# tilS, tRNA(Ile)-lysidine synthase in Clostridioides difficile [Q181G3]

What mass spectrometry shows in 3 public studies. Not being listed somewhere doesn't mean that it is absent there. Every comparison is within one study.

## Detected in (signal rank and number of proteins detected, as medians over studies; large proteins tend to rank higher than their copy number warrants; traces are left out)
- spores; rank 590 of 1100 (1 study)
- cultured cells; rank 940 of 1700 (2 studies, 930 to 950)
- cultured cells (Clostridioides difficile with Agathobacter rectalis); rank 1000 of 1700 (1 study)